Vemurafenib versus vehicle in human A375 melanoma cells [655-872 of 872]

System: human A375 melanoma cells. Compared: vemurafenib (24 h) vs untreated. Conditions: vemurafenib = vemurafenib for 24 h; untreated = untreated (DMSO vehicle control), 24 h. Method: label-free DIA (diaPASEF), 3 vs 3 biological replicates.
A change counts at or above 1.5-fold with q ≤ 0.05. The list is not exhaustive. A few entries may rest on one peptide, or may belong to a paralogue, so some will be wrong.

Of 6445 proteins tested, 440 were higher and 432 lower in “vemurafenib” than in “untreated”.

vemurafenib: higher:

| Gene name | Accession | Protein name | Fold change | Same direction in |
| --- | --- | --- | --- | --- |
| POLB | P06746 | DNA polymerase beta | 1.7-fold | 3/3 |
| BTD | P43251 | Biotinidase | 1.7-fold | 3/3 |
| SOD2 | P04179 | Superoxide dismutase [Mn], mitochondrial | 1.7-fold | 3/3 |
| RPS13 | P62277 | Small ribosomal subunit protein uS15 | 1.7-fold | 3/3 |
| BLOC1S4 | Q9NUP1 | Biogenesis of lysosome-related organelles complex 1 subunit 4 | 1.7-fold | 3/3 |
| ITM2B | Q9Y287 | Integral membrane protein 2B | 1.7-fold | 3/3 |
| GORAB | Q5T7V8 | RAB6-interacting golgin | 1.7-fold | 3/3 |
| TACO1 | Q9BSH4 | Translational activator of cytochrome c oxidase 1 | 1.7-fold | 3/3 |
| STX3 | Q13277 | Syntaxin-3 | 1.6-fold | 3/3 |
| CRACD | Q6ZU35 | Capping protein-inhibiting regulator of actin dynamics | 1.6-fold | 3/3 |
| VPS37B | Q9H9H4 | Vacuolar protein sorting-associated protein 37B | 1.6-fold | 3/3 |
| LSM1 | O15116 | U6 snRNA-associated Sm-like protein LSm1 | 1.6-fold | 3/3 |
| PURB | Q96QR8 | Transcriptional regulator protein Pur-beta | 1.6-fold | 3/3 |
| CHCHD5 | Q9BSY4 | Coiled-coil-helix-coiled-coil-helix domain-containing protein 5 | 1.6-fold | 3/3 |
| HMGN1 | P05114 | Non-histone chromosomal protein HMG-14 | 1.6-fold | 3/3 |
| HMG20A | Q9NP66 | High mobility group protein 20A | 1.6-fold | 3/3 |
| VMA22 | Q96NT0 | Vacuolar ATPase assembly protein VMA22 | 1.6-fold | 3/3 |
| MYLK | Q15746 | Myosin light chain kinase, smooth muscle | 1.6-fold | 3/3 |
| PRDX2 | P32119 | Peroxiredoxin-2 | 1.6-fold | 3/3 |
| ALX1 | Q15699 | ALX homeobox protein 1 | 1.6-fold | 2/2 |
| CHMP3 | Q9Y3E7 | Charged multivesicular body protein 3 | 1.6-fold | 3/3 |
| ZDHHC5 | Q9C0B5 | Palmitoyltransferase ZDHHC5 | 1.6-fold | 3/3 |
| MAVS | Q7Z434 | Mitochondrial antiviral-signaling protein | 1.6-fold | 3/3 |
| BABAM1 | Q9NWV8 | BRISC and BRCA1-A complex member 1 | 1.6-fold | 3/3 |
| CNPY3 | Q9BT09 | Protein canopy homolog 3 | 1.6-fold | 3/3 |
| OS9 | Q13438 | Protein OS-9 | 1.6-fold | 3/3 |
| LZTFL1 | Q9NQ48 | Leucine zipper transcription factor-like protein 1 | 1.6-fold | 3/3 |
| PRKRIP1 | Q9H875 | PRKR-interacting protein 1 | 1.6-fold | 3/3 |
| OCIAD1 | Q9NX40 | OCIA domain-containing protein 1 | 1.6-fold | 3/3 |
| TRA2A | Q13595 | Transformer-2 protein homolog alpha | 1.6-fold | 3/3 |
| AGA | P20933 | N(4)-(beta-N-acetylglucosaminyl)-L-asparaginase | 1.6-fold | 3/3 |
| HIBADH | P31937 | 3-hydroxyisobutyrate dehydrogenase, mitochondrial | 1.6-fold | 3/3 |
| IFNGR1 | P15260 | Interferon gamma receptor 1 | 1.6-fold | 3/3 |
| MECP2 | P51608 | Methyl-CpG-binding protein 2 | 1.6-fold | 3/3 |
| HNRNPA1 | P09651 | Heterogeneous nuclear ribonucleoprotein A1 | 1.6-fold | 3/3 |
| DCP1B | Q8IZD4 | mRNA-decapping enzyme 1B | 1.6-fold | 3/3 |
| LGALS3BP | Q08380 | Galectin-3-binding protein | 1.6-fold | 3/3 |
| FABP6 | P51161 | Gastrotropin | 1.6-fold | 3/3 |
| NEFL | P07196 | Neurofilament light polypeptide | 1.6-fold | 3/3 |
| ATP2B4 | P23634 | Plasma membrane calcium-transporting ATPase 4 | 1.6-fold | 3/3 |
| HS1BP3 | Q53T59 | HCLS1-binding protein 3 | 1.6-fold | 3/3 |
| M6PR | P20645 | Cation-dependent mannose-6-phosphate receptor | 1.6-fold | 3/3 |
| ADAM17 | P78536 | Disintegrin and metalloproteinase domain-containing protein 17 | 1.6-fold | 3/3 |
| NCALD | P61601 | Neurocalcin-delta | 1.6-fold | 3/3 |
| MPHOSPH6 | Q99547 | M-phase phosphoprotein 6 | 1.6-fold | 3/3 |
| LRRCC1 | Q9C099 | Leucine-rich repeat and coiled-coil domain-containing protein 1 | 1.6-fold | 3/3 |
| SMAP | O00193 | Small acidic protein | 1.6-fold | 3/3 |
| KIF18A | Q8NI77 | Kinesin-like protein KIF18A | 1.6-fold | 3/3 |
| PPIA | P62937 | Peptidyl-prolyl cis-trans isomerase A | 1.6-fold | 3/3 |
| THYN1 | Q9P016 | Thymocyte nuclear protein 1 | 1.6-fold | 3/3 |
| H2BC1 | Q96A08 | Histone H2B type 1-A | 1.6-fold | 3/3 |
| MBD6 | Q96DN6 | Methyl-CpG-binding domain protein 6 | 1.6-fold | 3/3 |
| HMGN5 | P82970 | High mobility group nucleosome-binding domain-containing protein 5 | 1.6-fold | 3/3 |
| SORBS1 | Q9BX66 | Sorbin and SH3 domain-containing protein 1 | 1.6-fold | 3/3 |
| SLC44A2 | Q8IWA5 | Choline transporter-like protein 2 | 1.6-fold | 3/3 |
| CLIC4 | Q9Y696 | Chloride intracellular channel protein 4 | 1.6-fold | 3/3 |
| ACP2 | P11117 | Lysosomal acid phosphatase | 1.6-fold | 3/3 |
| SNX12 | Q9UMY4 | Sorting nexin-12 | 1.6-fold | 3/3 |
| NPTN | Q9Y639 | Neuroplastin | 1.6-fold | 3/3 |
| ATP5PF | P18859 | ATP synthase peripheral stalk subunit F6, mitochondrial | 1.6-fold | 3/3 |
| ATP1B1 | P05026 | Sodium/potassium-transporting ATPase subunit beta-1 | 1.6-fold | 3/3 |
| R3HDM4 | Q96D70 | R3H domain-containing protein 4 | 1.6-fold | 3/3 |
| MIX23 | Q4VC31 | Protein MIX23 | 1.6-fold | 3/3 |
| TSSC4 | Q9Y5U2 | U5 small nuclear ribonucleoprotein TSSC4 | 1.6-fold | 3/3 |
| PTK7 | Q13308 | Inactive tyrosine-protein kinase 7 | 1.6-fold | 3/3 |
| TFAM | Q00059 | Transcription factor A, mitochondrial | 1.6-fold | 3/3 |
| CNTNAP1 | P78357 | Contactin-associated protein 1 | 1.6-fold | 3/3 |
| PEBP1 | P30086 | Phosphatidylethanolamine-binding protein 1 | 1.6-fold | 3/3 |
| SV2A | Q7L0J3 | Synaptic vesicle glycoprotein 2A | 1.6-fold | 3/3 |
| COQ8A | Q8NI60 | Atypical kinase COQ8A, mitochondrial | 1.6-fold | 3/3 |
| PPFIA3 | O75145 | Liprin-alpha-3 | 1.6-fold | 3/3 |
| HNRNPC | P07910 | Heterogeneous nuclear ribonucleoproteins C1/C2 | 1.6-fold | 3/3 |
| NCR3LG1 | Q68D85 | Natural cytotoxicity triggering receptor 3 ligand 1 | 1.6-fold | 3/3 |
| NOL4L | Q96MY1 | Nucleolar protein 4-like | 1.6-fold | 3/3 |
| NTPCR | Q9BSD7 | Cancer-related nucleoside-triphosphatase | 1.6-fold | 3/3 |
| TRADD | Q15628 | Tumor necrosis factor receptor type 1-associated DEATH domain protein | 1.6-fold | 3/3 |
| EIF5 | P55010 | Eukaryotic translation initiation factor 5 | 1.6-fold | 3/3 |
| MRPL55 | Q7Z7F7 | Large ribosomal subunit protein mL55 | 1.6-fold | 3/3 |
| TFG | Q92734 | Protein TFG | 1.6-fold | 3/3 |
| MRPL30 | Q8TCC3 | Large ribosomal subunit protein uL30m | 1.6-fold | 3/3 |
| NECTIN2 | Q92692 | Nectin-2 | 1.6-fold | 3/3 |
| HABP4 | Q5JVS0 | Intracellular hyaluronan-binding protein 4 | 1.6-fold | 3/3 |
| PLXNB2 | O15031 | Plexin-B2 | 1.6-fold | 3/3 |
| NUDT19 | A8MXV4 | Acyl-coenzyme A diphosphatase NUDT19 | 1.6-fold | 3/3 |
| HSPA9 | P38646 | Stress-70 protein, mitochondrial | 1.6-fold | 3/3 |
| MRPL42 | Q9Y6G3 | Large ribosomal subunit protein mL42 | 1.6-fold | 3/3 |
| TBRG1 | Q3YBR2 | Transforming growth factor beta regulator 1 | 1.6-fold | 3/3 |
| ABLIM1 | O14639 | Actin-binding LIM protein 1 | 1.6-fold | 3/3 |
| ROBO1 | Q9Y6N7 | Roundabout homolog 1 | 1.6-fold | 3/3 |
| PNKD | Q8N490 | Probable thioesterase PNKD | 1.6-fold | 3/3 |
| IFT20 | Q8IY31 | Intraflagellar transport protein 20 homolog | 1.6-fold | 3/3 |
| CHP1 | Q99653 | Calcineurin B homologous protein 1 | 1.6-fold | 3/3 |
| PTRHD1 | Q6GMV3 | Putative peptidyl-tRNA hydrolase PTRHD1 | 1.6-fold | 3/3 |
| WASHC2C | Q9Y4E1 | WASH complex subunit 2C | 1.6-fold | 3/3 |
| RTRAF | Q9Y224 | RNA transcription, translation and transport factor protein | 1.6-fold | 3/3 |
| MRPS28 | Q9Y2Q9 | Small ribosomal subunit protein bS1m | 1.6-fold | 3/3 |
| MRPS31 | Q92665 | Small ribosomal subunit protein mS31 | 1.6-fold | 3/3 |
| DTX3 | Q8N9I9 | Probable E3 ubiquitin-protein ligase DTX3 | 1.6-fold | 3/3 |
| PHLPP1 | O60346 | PH domain leucine-rich repeat-containing protein phosphatase 1 | 1.6-fold | 3/3 |
| PPP1R2 | P41236 | Protein phosphatase inhibitor 2 | 1.6-fold | 3/3 |
| FBL | P22087 | rRNA 2'-O-methyltransferase fibrillarin | 1.6-fold | 3/3 |
| CSTB | P04080 | Cystatin-B | 1.6-fold | 3/3 |
| LGALS3 | P17931 | Galectin-3 | 1.6-fold | 3/3 |
| UPF3B | Q9BZI7 | Regulator of nonsense transcripts 3B | 1.6-fold | 3/3 |
| SLC31A1 | O15431 | High affinity copper uptake protein 1 | 1.6-fold | 3/3 |
| LZTS2 | Q9BRK4 | Leucine zipper putative tumor suppressor 2 | 1.6-fold | 3/3 |
| H2BC18 | Q5QNW6 | Histone H2B type 2-F | 1.5-fold | 3/3 |
| TANC2 | Q9HCD6 | Protein TANC2 | 1.5-fold | 3/3 |
| WIPF2 | Q8TF74 | WAS/WASL-interacting protein family member 2 | 1.5-fold | 3/3 |
| DAXX | Q9UER7 | Death domain-associated protein 6 | 1.5-fold | 3/3 |
| RBMXL1 | Q96E39 | RNA binding motif protein, X-linked-like-1 | 1.5-fold | 3/3 |
| GNG7 | O60262 | Guanine nucleotide-binding protein G(I)/G(S)/G(O) subunit gamma-7 | 1.5-fold | 3/3 |
| FUS | P35637 | RNA-binding protein FUS | 1.5-fold | 3/3 |
| TSC22D4 | Q9Y3Q8 | TSC22 domain family protein 4 | 1.5-fold | 3/3 |
| MMAB | Q96EY8 | Corrinoid adenosyltransferase MMAB | 1.5-fold | 3/3 |
| OSMR | Q99650 | Oncostatin-M-specific receptor subunit beta | 1.5-fold | 2/2 |
| SNAPIN | O95295 | SNARE-associated protein Snapin | 1.5-fold | 3/3 |
| EFNB2 | P52799 | Ephrin-B2 | 1.5-fold | 3/3 |
| CERT1 | Q9Y5P4 | Ceramide transfer protein | 1.5-fold | 3/3 |
| CALU | O43852 | Calumenin | 1.5-fold | 3/3 |
| ZMAT3 | Q9HA38 | Zinc finger matrin-type protein 3 | 1.5-fold | 3/3 |
| AGRN | O00468 | Agrin | 1.5-fold | 3/3 |
| YIF1A | O95070 | Protein YIF1A | 1.5-fold | 3/3 |
| PURA | Q00577 | Transcriptional activator protein Pur-alpha | 1.5-fold | 3/3 |
| MYCBP | Q99417 | c-Myc-binding protein | 1.5-fold | 3/3 |
| MED7 | O43513 | Mediator of RNA polymerase II transcription subunit 7 | 1.5-fold | 3/3 |
| NPM3 | O75607 | Nucleoplasmin-3 | 1.5-fold | 3/3 |
| BOLA2 | Q9H3K6 | BolA-like protein 2 | 1.5-fold | 3/3 |
| HSP90AB2P | Q58FF8 | Putative heat shock protein HSP 90-beta 2 | 1.5-fold | 2/2 |
| SNU13 | P55769 | NHP2-like protein 1 | 1.5-fold | 3/3 |
| CNNM2 | Q9H8M5 | Metal transporter CNNM2 | 1.5-fold | 3/3 |
| CARHSP1 | Q9Y2V2 | Calcium-regulated heat-stable protein 1 | 1.5-fold | 3/3 |
| MCEE | Q96PE7 | Methylmalonyl-CoA epimerase, mitochondrial | 1.5-fold | 3/3 |
| PPIB | P23284 | Peptidyl-prolyl cis-trans isomerase B | 1.5-fold | 3/3 |
| CYC1 | P08574 | Cytochrome c1, heme protein, mitochondrial | 1.5-fold | 3/3 |
| FTL | P02792 | Ferritin light chain | 1.5-fold | 3/3 |
| PFDN1 | O60925 | Prefoldin subunit 1 | 1.5-fold | 3/3 |
| NCOA4 | Q13772 | Nuclear receptor coactivator 4 | 1.5-fold | 3/3 |
| CRTC2 | Q53ET0 | CREB-regulated transcription coactivator 2 | 1.5-fold | 3/3 |
| ABHD14B | Q96IU4 | Putative protein-lysine deacylase ABHD14B | 1.5-fold | 3/3 |
| TCEA1 | P23193 | Transcription elongation factor A protein 1 | 1.5-fold | 3/3 |
| PIN1 | Q13526 | Peptidyl-prolyl cis-trans isomerase NIMA-interacting 1 | 1.5-fold | 3/3 |
| RPS27L | Q71UM5 | Ribosomal protein eS27-like | 1.5-fold | 3/3 |
| PMM1 | Q92871 | Phosphomannomutase 1 | 1.5-fold | 3/3 |
| P4HB | P07237 | Protein disulfide-isomerase | 1.5-fold | 3/3 |
| CCDC124 | Q96CT7 | Coiled-coil domain-containing protein 124 | 1.5-fold | 3/3 |
| LIFR | P42702 | Leukemia inhibitory factor receptor | 1.5-fold | 2/2 |
| RABEP2 | Q9H5N1 | Rab GTPase-binding effector protein 2 | 1.5-fold | 3/3 |
| FKBP3 | Q00688 | Peptidyl-prolyl cis-trans isomerase FKBP3 | 1.5-fold | 3/3 |
| YPEL5 | P62699 | Protein yippee-like 5 | 1.5-fold | 3/3 |
| BLOC1S3 | Q6QNY0 | Biogenesis of lysosome-related organelles complex 1 subunit 3 | 1.5-fold | 3/3 |
| EPHX2 | P34913 | Bifunctional epoxide hydrolase 2 | 1.5-fold | 3/3 |
| MEGF9 | Q9H1U4 | Multiple epidermal growth factor-like domains protein 9 | 1.5-fold | 3/3 |
| RPL12 | P30050 | Large ribosomal subunit protein uL11 | 1.5-fold | 3/3 |
| STAT2 | P52630 | Signal transducer and activator of transcription 2 | 1.5-fold | 3/3 |

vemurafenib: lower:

| Gene | Accession | Protein | Fold change | Same direction in |
| --- | --- | --- | --- | --- |
| CDYL | Q9Y232 | Chromodomain Y-like protein | 1.5-fold | 3/3 |
| SHROOM2 | Q13796 | Protein Shroom2 | 1.5-fold | 3/3 |
| SUZ12 | Q15022 | Polycomb protein SUZ12 | 1.5-fold | 3/3 |
| TCF7L2 | Q9NQB0 | Transcription factor 7-like 2 | 1.5-fold | 3/3 |
| NCDN | Q9UBB6 | Neurochondrin | 1.5-fold | 3/3 |
| TRIT1 | Q9H3H1 | tRNA dimethylallyltransferase | 1.5-fold | 2/2 |
| WDR43 | Q15061 | WD repeat-containing protein 43 | 1.5-fold | 3/3 |
| TGIF1 | Q15583 | Homeobox protein TGIF1 | 1.5-fold | 2/2 |
| GNL3L | Q9NVN8 | Guanine nucleotide-binding protein-like 3-like protein | 1.5-fold | 3/3 |
| ZNHIT1 | O43257 | Zinc finger HIT domain-containing protein 1 | 1.5-fold | 3/3 |
| TNC | P24821 | Tenascin | 1.5-fold | 3/3 |
| POLD1 | P28340 | DNA polymerase delta catalytic subunit | 1.5-fold | 3/3 |
| HYLS1 | Q96M11 | Centriolar and ciliogenesis-associated protein HYLS1 | 1.5-fold | 3/3 |
| TMX2 | Q9Y320 | Thioredoxin-related transmembrane protein 2 | 1.5-fold | 3/3 |
| ABCF2 | Q9UG63 | ATP-binding cassette sub-family F member 2 | 1.5-fold | 3/3 |
| AAR2 | Q9Y312 | Protein AAR2 homolog | 1.5-fold | 3/3 |
| IMP3 | Q9NV31 | U3 small nucleolar ribonucleoprotein protein IMP3 | 1.5-fold | 3/3 |
| RALGAPA1 | Q6GYQ0 | Ral GTPase-activating protein subunit alpha-1 | 1.5-fold | 3/3 |
| B3GLCT | Q6Y288 | Beta-1,3-glucosyltransferase | 1.5-fold | 3/3 |
| NDC80 | O14777 | Kinetochore protein NDC80 homolog | 1.5-fold | 3/3 |
| ANAPC7 | Q9UJX3 | Anaphase-promoting complex subunit 7 | 1.5-fold | 3/3 |
| CHSY1 | Q86X52 | Chondroitin sulfate synthase 1 | 1.5-fold | 3/3 |
| RGP1 | Q92546 | RAB6A-GEF complex partner protein 2 | 1.5-fold | 2/2 |
| FNDC3B | Q53EP0 | Fibronectin type III domain-containing protein 3B | 1.5-fold | 3/3 |
| SMN1 | Q16637 | Survival motor neuron protein | 1.5-fold | 3/3 |
| BAG3 | O95817 | BAG family molecular chaperone regulator 3 | 1.5-fold | 3/3 |
| AAMP | Q13685 | Angio-associated migratory cell protein | 1.5-fold | 3/3 |
| IPO7 | O95373 | Importin-7 | 1.5-fold | 3/3 |
| RIOK2 | Q9BVS4 | Serine/threonine-protein kinase RIO2 | 1.5-fold | 3/3 |
| UTP15 | Q8TED0 | U3 small nucleolar RNA-associated protein 15 homolog | 1.5-fold | 3/3 |
| VANGL1 | Q8TAA9 | Vang-like protein 1 | 1.5-fold | 3/3 |
| CDK1 | P06493 | Cyclin-dependent kinase 1 | 1.5-fold | 3/3 |
| EIF3A | Q14152 | Eukaryotic translation initiation factor 3 subunit A | 1.5-fold | 3/3 |
| LAS1L | Q9Y4W2 | Ribosomal biogenesis protein LAS1L | 1.5-fold | 3/3 |
| SMARCA5 | O60264 | SWI/SNF-related matrix-associated actin-dependent regulator of chromatin subfamily A member 5 | 1.5-fold | 3/3 |
| EIF3L | Q9Y262 | Eukaryotic translation initiation factor 3 subunit L | 1.5-fold | 3/3 |
| MTREX | P42285 | Exosome RNA helicase MTR4 | 1.5-fold | 3/3 |
| NME7 | Q9Y5B8 | Nucleoside diphosphate kinase homolog 7 | 1.5-fold | 3/3 |
| NSA2 | O95478 | Ribosome biogenesis protein NSA2 homolog | 1.5-fold | 3/3 |
| NUP93 | Q8N1F7 | Nuclear pore complex protein Nup93 | 1.5-fold | 3/3 |
| FPGS | Q05932 | Folylpolyglutamate synthase, mitochondrial | 1.5-fold | 3/3 |
| YES1 | P07947 | Tyrosine-protein kinase Yes | 1.5-fold | 3/3 |
| ARMC5 | Q96C12 | Armadillo repeat-containing protein 5 | 1.5-fold | 3/3 |
| SMARCD2 | Q92925 | SWI/SNF-related matrix-associated actin-dependent regulator of chromatin subfamily D member 2 | 1.5-fold | 3/3 |
| MCM4 | P33991 | DNA replication licensing factor MCM4 | 1.5-fold | 3/3 |
| PELO | Q9BRX2 | Protein pelota homolog | 1.5-fold | 3/3 |
| MCM3 | P25205 | DNA replication licensing factor MCM3 | 1.5-fold | 3/3 |
| KCTD10 | Q9H3F6 | BTB/POZ domain-containing adapter for CUL3-mediated RhoA degradation protein 3 | 1.5-fold | 2/2 |
| NES | P48681 | Nestin | 1.5-fold | 3/3 |
| CDC27 | P30260 | Cell division cycle protein 27 homolog | 1.5-fold | 3/3 |
| RCHY1 | Q96PM5 | RING finger and CHY zinc finger domain-containing protein 1 | 1.5-fold | 3/3 |
| SMC4 | Q9NTJ3 | Structural maintenance of chromosomes protein 4 | 1.5-fold | 3/3 |
| BUD31 | P41223 | Protein BUD31 homolog | 1.5-fold | 3/3 |
| PNP | P00491 | Purine nucleoside phosphorylase | 1.5-fold | 3/3 |
| TRAPPC4 | Q9Y296 | Trafficking protein particle complex subunit 4 | 1.5-fold | 3/3 |
| DHX8 | Q14562 | ATP-dependent RNA helicase DHX8 | 1.5-fold | 3/3 |
| CLUH | O75153 | Clustered mitochondria protein homolog | 1.5-fold | 3/3 |
| RNF4 | P78317 | E3 ubiquitin-protein ligase RNF4 | 1.5-fold | 3/3 |
| RPIA | P49247 | Ribose-5-phosphate isomerase | 1.5-fold | 3/3 |
| MRFAP1 | Q9Y605 | MORF4 family-associated protein 1 | 1.5-fold | 3/3 |
| SUPT5H | O00267 | Transcription elongation factor SPT5 | 1.5-fold | 3/3 |
| FOXC1 | Q12948 | Forkhead box protein C1 | 1.5-fold | 3/3 |
| HJURP | Q8NCD3 | Holliday junction recognition protein | 1.5-fold | 2/2 |